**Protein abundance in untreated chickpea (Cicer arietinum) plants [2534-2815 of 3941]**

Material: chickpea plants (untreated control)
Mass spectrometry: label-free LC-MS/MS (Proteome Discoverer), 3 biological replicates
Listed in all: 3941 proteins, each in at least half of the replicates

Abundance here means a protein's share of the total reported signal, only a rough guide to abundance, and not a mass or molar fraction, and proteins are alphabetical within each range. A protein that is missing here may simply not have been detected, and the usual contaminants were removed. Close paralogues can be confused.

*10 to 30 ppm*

| Symbol | Protein name |
| --- | --- |
| AP2 | Aspartic proteinase |
| CDPK2 | Calcium-dependent calmodulin-independent protein kinase isoform 2 |
| CHS1 | Chalcone synthase 1 |
| CYP81E5 | isoflavone 3'-hydroxylase-like |
| FER3 | Ferritin |
| LOC101488332 | polyadenylate-binding protein 2 isoform X1 |
| LOC101488477 | Ribose-phosphate diphosphokinase |
| LOC101488575 | Serine O-acetyltransferase |
| LOC101488610 | probable polygalacturonase isoform X1 |
| LOC101488661 | Carboxypeptidase |
| LOC101488724 | soluble epoxide hydrolase |
| LOC101488751 | probable plastid-lipid-associated protein 13, chloroplastic |
| LOC101488783 | Uncharacterized protein LOC101488783 |
| LOC101488905 | Uncharacterized protein LOC101488905 |
| LOC101489028 | Aldose 1-epimerase |
| LOC101489312 | Bifunctional dihydrofolate reductase-thymidylate synthase |
| LOC101489316 | ras-related protein Rab11A-like |
| LOC101489524 | Cleavage and polyadenylation specificity factor subunit 2 |
| LOC101489597 | nuclear pore complex protein NUP62 isoform X1 |
| LOC101489721 | mitochondrial import receptor subunit TOM9-2 |
| LOC101489751 | 50S ribosomal protein L3, chloroplastic |
| LOC101489752 | WD repeat-containing protein DWA2-like isoform X1 |
| LOC101489792 | Phosphotransferase |
| LOC101489835 | Trafficking protein particle complex subunit |
| LOC101489971 | alpha,alpha-trehalose-phosphate synthase |
| LOC101489985 | Uncharacterized protein At2g34160-like |
| LOC101490003 | Polyribonucleotide nucleotidyltransferase |
| LOC101490085 | E3 UFM1-protein ligase 1 homolog |
| LOC101490236 | pentatricopeptide repeat-containing protein At5g15980, mitochondrial-like |
| LOC101490284 | probable peroxygenase 5 |
| LOC101490452 | protein TRIGALACTOSYLDIACYLGLYCEROL 2, chloroplastic-like |
| LOC101490668 | K(+) efflux antiporter 2, chloroplastic-like |
| LOC101490691 | Peptidyl-prolyl cis-trans isomerase |
| LOC101490757 | Protein-methionine-S-oxide reductase |
| LOC101490821 | N-terminal acetyltransferase B complex auxiliary subunit NAA25 |
| LOC101490869 | sufE-like protein 1, chloroplastic/mitochondrial |
| LOC101491114 | alpha carbonic anhydrase 1, chloroplastic |
| LOC101491126 | ADP-ribosylation factor-like protein 5 |
| LOC101491253 | Cellulose synthase |
| LOC101491460 | EKC/KEOPS complex subunit Tprkb |
| LOC101491461 | Branched-chain-amino-acid aminotransferase |
| LOC101491632 | protein GRIP |
| LOC101491719 | Uncharacterized protein LOC101491719 |
| LOC101491841 | dnaJ protein P58IPK homolog |
| LOC101491997 | acyl-CoA-binding domain-containing protein 1 isoform X1 |
| LOC101492160 | desumoylating isopeptidase 1 |
| LOC101492233 | endoplasmic reticulum-Golgi intermediate compartment protein 3-like |
| LOC101492361 | Calcium-transporting ATPase |
| LOC101492459 | CBBY-like protein |
| LOC101492623 | U5 small nuclear ribonucleoprotein 40 kDa protein |
| LOC101492643 | ABC transporter G family member 7 |
| LOC101492899 | Uncharacterized protein LOC101492899 isoform X1 |
| LOC101493060 | Glycerophosphodiester phosphodiesterase |
| LOC101493431 | psbP domain-containing protein 4, chloroplastic isoform X1 |
| LOC101493515 | Uncharacterized protein LOC101493515 |
| LOC101493525 | microtubule-associated protein RP/EB family member 1B-like isoform X1 |
| LOC101493765 | phytanoyl-CoA dioxygenase isoform X1 |
| LOC101493802 | GDSL esterase/lipase At5g14450 isoform X1 |
| LOC101493859 | stomatin-like protein 2, mitochondrial |
| LOC101493875 | ran-binding protein M homolog |
| LOC101493906 | fructokinase-like 2, chloroplastic |
| LOC101494072 | Non-specific serine/threonine protein kinase |
| LOC101494177 | protein EXORDIUM-like |
| LOC101494236 | Calcium-transporting ATPase |
| LOC101494261 | violaxanthin de-epoxidase, chloroplastic isoform X1 |
| LOC101494289 | Glutaredoxin-dependent peroxiredoxin |
| LOC101494440 | Uncharacterized protein LOC101494440 |
| LOC101494447 | protein GDAP2 homolog |
| LOC101494552 | C-terminal binding protein AN |
| LOC101494705 | protein C2-DOMAIN ABA-RELATED 7 |
| LOC101494713 | phosphatidylinositol/phosphatidylcholine transfer protein SFH2 isoform X1 |
| LOC101494795 | Calcium-transporting ATPase |
| LOC101494936 | Squalene synthase |
| LOC101494953 | probable alpha,alpha-trehalose-phosphate synthase |
| LOC101495070 | thylakoid lumenal protein TL20.3, chloroplastic isoform X1 |
| LOC101495082 | Non-specific lipid-transfer protein |
| LOC101495136 | guanine nucleotide-binding protein subunit beta-2 |
| LOC101495233 | trafficking protein particle complex II-specific subunit 120 homolog |
| LOC101495259 | Carbonic anhydrase |
| LOC101495390 | NADH dehydrogenase [ubiquinone] 1 alpha subcomplex subunit 1 |
| LOC101495431 | UPF0051 protein ABCI8, chloroplastic |
| LOC101495531 | ABC transporter I family member 21 |
| LOC101495599 | SUMO-conjugating enzyme SCE1-like |
| LOC101495608 | PHD finger protein ALFIN-LIKE 4 isoform X1 |
| LOC101495711 | proline-rich extensin-like protein EPR1 |
| LOC101495714 | universal stress protein A-like protein |
| LOC101495819 | DUF21 domain-containing protein At4g14240-like isoform X1 |
| LOC101495931 | AP-1 complex subunit gamma |
| LOC101495937 | 26S proteasome non-ATPase regulatory subunit 10 |
| LOC101496089 | CCR4-NOT transcription complex subunit 9-like |
| LOC101496147 | exosome complex exonuclease RRP44 homolog A |
| LOC101496336 | 1,3-beta-glucan synthase |
| LOC101496359 | Prefoldin subunit 3 |
| LOC101496397 | Methenyltetrahydrofolate cyclohydrolase |
| LOC101496433 | Uncharacterized protein LOC101496433 |
| LOC101496501 | sphingosine-1-phosphate lyase isoform X1 |
| LOC101496627 | F-actin-capping protein subunit alpha |
| LOC101496879 | probable aquaporin PIP1-2 |
| LOC101496909 | CCR4-NOT transcription complex subunit 10-A isoform X1 |
| LOC101496926 | haloacid dehalogenase-like hydrolase domain-containing protein Sgpp |
| LOC101496997 | GDSL esterase/lipase At1g28610-like |
| LOC101497053 | Methyltransferase |
| LOC101497150 | uncharacterized protein LOC101497150 |
| LOC101497378 | Small ubiquitin-related modifier |
| LOC101497540 | Leucine zipper-EF-hand-containing transmembrane protein 1 |
| LOC101497706 | Calcium load-activated calcium channel |
| LOC101497762 | chloroplast processing peptidase-like |
| LOC101497791 | phosphopantothenate--cysteine ligase 2-like |
| LOC101497926 | probable beta-D-xylosidase 7 |
| LOC101497962 | Uncharacterized protein LOC101497962 |
| LOC101498072 | Uncharacterized protein LOC101498072 isoform X1 |
| LOC101498099 | protein TIC 56, chloroplastic |
| LOC101498112 | guanosine deaminase-like isoform X1 |
| LOC101498221 | Mannosyltransferase |
| LOC101498229 | Uncharacterized protein LOC101498229 |
| LOC101498241 | Peptidylprolyl isomerase |
| LOC101498422 | xaa-Pro dipeptidase |
| LOC101498492 | eukaryotic translation initiation factor 5B |
| LOC101498891 | Ribonuclease T(2) |
| LOC101498932 | DNA ligase 1-like |
| LOC101498956 | heterogeneous nuclear ribonucleoprotein A3-like |
| LOC101499028 | hydroxymethylglutaryl-CoA lyase, mitochondrial-like |
| LOC101499090 | apoptosis inhibitor 5-like protein API5 |
| LOC101499118 | Homogentisate 1,2-dioxygenase |
| LOC101499244 | peptide-N(4)-(N-acetyl-beta- glucosaminyl)asparagine amidase isoform X1 |
| LOC101499327 | tobamovirus multiplication protein 2A |
| LOC101499611 | Pyruvate decarboxylase |
| LOC101499664 | Endo-1,3(4)-beta-glucanase |
| LOC101499699 | 15-cis-phytoene desaturase, chloroplastic/chromoplastic |
| LOC101499775 | Uncharacterized protein LOC101499775 |
| LOC101499811 | Component of oligomeric Golgi complex 7 |
| LOC101499889 | endoribonuclease YBEY, chloroplastic-like |
| LOC101499931 | PI-PLC X domain-containing protein At5g67130-like isoform X1 |
| LOC101499948 | vesicle-associated protein 1-2-like |
| LOC101500111 | Vacuolar protein sorting-associated protein 35 |
| LOC101500304 | Uncharacterized protein LOC101500304 |
| LOC101500583 | phosphopantetheine adenylyltransferase isoform X1 |
| LOC101500742 | low-temperature-induced 65 kDa protein-like isoform X1 |
| LOC101500811 | Phosphotransferase |
| LOC101501004 | probable polyamine oxidase 5 |
| LOC101501011 | DNA repair RAD52-like protein 2, chloroplastic |
| LOC101501054 | mitochondrial adenine nucleotide transporter ADNT1 |
| LOC101501073 | Calcium-transporting ATPase |
| LOC101501089 | alpha carbonic anhydrase 7-like |
| LOC101501104 | Diaminohydroxyphosphoribosylaminopyrimidine deaminase |
| LOC101501479 | Uncharacterized protein LOC101501479 |
| LOC101501525 | 21 kDa protein-like |
| LOC101501577 | ABC transporter B family member 1-like |
| LOC101501607 | Uncharacterized protein LOC101501607 |
| LOC101501829 | probable acyl-activating enzyme 18, peroxisomal |
| LOC101501894 | Arginine biosynthesis bifunctional protein ArgJ, chloroplastic |
| LOC101501956 | Uncharacterized protein LOC101501956 |
| LOC101502085 | cytochrome P450 97B1, chloroplastic |
| LOC101502152 | CBS domain-containing protein CBSCBSPB3-like isoform X1 |
| LOC101502412 | Protein transport protein sec16 |
| LOC101502513 | protein ABCI7, chloroplastic |
| LOC101502690 | tetraspanin-8-like |
| LOC101502745 | protein MOR1 isoform X1 |
| LOC101502762 | cell division protein FtsZ homolog 1, chloroplastic-like |
| LOC101502775 | isoflavone 2'-hydroxylase-like |
| LOC101502921 | inactive LRR receptor-like serine/threonine-protein kinase BIR2 |
| LOC101502977 | Uncharacterized protein LOC101502977 |
| LOC101503128 | AMP deaminase |
| LOC101503236 | Uncharacterized protein LOC101503236 |
| LOC101503278 | Glucose-6-phosphate 1-dehydrogenase |
| LOC101503305 | NADPH-dependent 1-acyldihydroxyacetone phosphate reductase |
| LOC101503649 | Uncharacterized protein LOC101503649 |
| LOC101503958 | Cysteinyl-tRNA synthetase |
| LOC101504024 | nucleophosmin |
| LOC101504227 | protein EXPORTIN 1A-like |
| LOC101504247 | aldo-keto reductase family 4 member C10-like |
| LOC101504266 | MLP-like protein 34 |
| LOC101504355 | Uncharacterized protein LOC101504355 |
| LOC101504526 | RNA helicase |
| LOC101504539 | ras-related protein Rab11D |
| LOC101504609 | nucleobase-ascorbate transporter 6 |
| LOC101504763 | leucine-rich repeat extensin-like protein 4 |
| LOC101504792 | intermediate cleaving peptidase 55, mitochondrial isoform X1 |
| LOC101504842 | Procollagen-proline 4-dioxygenase |
| LOC101504907 | ras-related protein RABF1 |
| LOC101504937 | Cellulose synthase |
| LOC101504941 | Aspartate aminotransferase |
| LOC101505080 | mucin-7-like |
| LOC101505245 | polygalacturonase inhibitor 2-like |
| LOC101505390 | Purple acid phosphatase |
| LOC101505462 | Uncharacterized protein LOC101505462 |
| LOC101505658 | phosphoglucan phosphatase DSP4, amyloplastic isoform X1 |
| LOC101505706 | RNA-binding protein with multiple splicing 2 |
| LOC101505934 | Uncharacterized protein LOC101505934 |
| LOC101505965 | protein EARLY RESPONSIVE TO DEHYDRATION 15-like isoform X1 |
| LOC101506095 | Pectinesterase |
| LOC101506214 | Uncharacterized protein LOC101506214 |
| LOC101506337 | U4/U6.U5 tri-snRNP-associated protein 2-like isoform X1 |
| LOC101506507 | bet1-like SNARE 1-1 |
| LOC101506701 | protein EARLY-RESPONSIVE TO DEHYDRATION 7, chloroplastic |
| LOC101506769 | root phototropism protein 3-like isoform X2 |
| LOC101506828 | Chalcone isomerase |
| LOC101506887 | dnaJ homolog subfamily B member 1-like |
| LOC101506971 | probable glutathione S-transferase parA |
| LOC101507302 | psbP domain-containing protein 5, chloroplastic |
| LOC101507333 | gamma-soluble NSF attachment protein |
| LOC101507337 | Uncharacterized protein LOC101507337 isoform X1 |
| LOC101507368 | DNA polymerase delta small subunit |
| LOC101507667 | nuclear pore complex protein NUP58 |
| LOC101507783 | probable carboxylesterase 18 |
| LOC101507997 | Protein CASP |
| LOC101508135 | Uncharacterized protein LOC101508135 |
| LOC101508339 | lysophospholipid acyltransferase 1 |
| LOC101508384 | Uncharacterized protein LOC101508384 |
| LOC101508460 | phenolic glucoside malonyltransferase 1-like |
| LOC101508541 | ATPase ARSA1 |
| LOC101508566 | REF/SRPP-like protein At1g67360 |
| LOC101508908 | 5'-nucleotidase domain-containing protein 4 |
| LOC101508979 | ABC transporter G family member 11 |
| LOC101509044 | ubiquitin carboxyl-terminal hydrolase MINDY-2 |
| LOC101509067 | CTP synthase |
| LOC101509435 | beta-glucosidase 12-like |
| LOC101509438 | Uncharacterized protein LOC101509438 |
| LOC101509614 | Uncharacterized protein LOC101509614 |
| LOC101509737 | Endoglucanase |
| LOC101509864 | protein LOW PSII ACCUMULATION 3, chloroplastic isoform X1 |
| LOC101509873 | Uncharacterized protein LOC101509873 |
| LOC101509917 | tubulin-folding cofactor B isoform X1 |
| LOC101509947 | filament-like plant protein 4 |
| LOC101509968 | selenoprotein F |
| LOC101509972 | (3R)-hydroxymyristoyl-[acyl-carrier-protein] dehydratase |
| LOC101510060 | chaperone protein ClpB4, mitochondrial |
| LOC101510166 | pentatricopeptide repeat-containing protein At3g49240, mitochondrial |
| LOC101510219 | psbP-like protein 1, chloroplastic isoform X1 |
| LOC101510225 | Tubulin alpha chain |
| LOC101510245 | ER membrane protein complex subunit 3 |
| LOC101510290 | Peroxidase |
| LOC101510308 | Peroxidase |
| LOC101510322 | 6-phosphofructo-2-kinase/fructose-2, 6-bisphosphatase |
| LOC101510614 | E3 ubiquitin-protein ligase UPL1-like |
| LOC101510736 | malonyl-CoA decarboxylase, mitochondrial isoform X1 |
| LOC101510849 | ras GTPase-activating protein-binding protein 1 |
| LOC101510882 | COP9 signalosome complex subunit 7 isoform X1 |
| LOC101511160 | PTI1-like tyrosine-protein kinase At3g15890 |
| LOC101511593 | Ribose-phosphate diphosphokinase |
| LOC101511736 | zinc finger protein VAR3, chloroplastic |
| LOC101511750 | Glutathione synthetase |
| LOC101511819 | Aldehyde dehydrogenase |
| LOC101512114 | Uncharacterized membrane protein At1g16860-like |
| LOC101512143 | Serine/threonine-protein phosphatase |
| LOC101512150 | Glycerol-3-phosphate 1-O-acyltransferase |
| LOC101512310 | 26S proteasome non-ATPase regulatory subunit 8 homolog A-like |
| LOC101512499 | S-(hydroxymethyl)glutathione dehydrogenase |
| LOC101513041 | light-harvesting complex-like protein OHP2, chloroplastic |
| LOC101513122 | Conserved oligomeric Golgi complex subunit 6 |
| LOC101513209 | S-adenosylmethionine synthase |
| LOC101513488 | tocopherol O-methyltransferase, chloroplastic |
| LOC101513498 | late embryogenesis abundant protein-like |
| LOC101513517 | fasciclin-like arabinogalactan protein 15 |
| LOC101513521 | Guanylate kinase |
| LOC101513527 | golgin candidate 5 |
| LOC101513594 | Purple acid phosphatase |
| LOC101513637 | dTMP kinase |
| LOC101513732 | fatty acid hydroperoxide lyase, chloroplastic |
| LOC101513831 | cell division control protein 2 homolog 1 isoform X1 |
| LOC101513890 | selenocysteine methyltransferase |
| LOC101514094 | Small nuclear ribonucleoprotein E |
| LOC101514141 | mitochondrial outer membrane protein porin 2-like |
| LOC101514147 | transcription initiation factor TFIID subunit 15b |
| LOC101514576 | thioredoxin X, chloroplastic |
| LOC101514608 | Poly [ADP-ribose] polymerase |
| LOC101514787 | single-stranded DNA-binding protein, mitochondrial |
| LOC101514804 | calcium sensing receptor, chloroplastic isoform X1 |
| LOC101514835 | probable glutathione S-transferase |
| LOC101514860 | translation initiation factor eIF-2B subunit beta |
| LOC101515154 | outer envelope pore protein 16-2, chloroplastic |
| LOC101515307 | PHD finger protein ALFIN-LIKE 4-like isoform X1 |
| LOC101515345 | Protein-serine/threonine phosphatase |
| LOC101515369 | Arogenate dehydratase |
| LOC101515415 | probable low-specificity L-threonine aldolase 1 isoform X4 |
| LOC101515458 | Uncharacterized protein LOC101515458 |
| LOC101515528 | Protein transport protein SEC23 |
| LOC101515678 | lanC-like protein GCL1 |
| LOC101515783 | methyltransferase-like protein 13 isoform X1 |
| LOC105852450 | cytochrome P450 77A1 |
| rpl23 | 50S ribosomal protein L23, chloroplastic |
| UBC | protein PEROXIN-4 |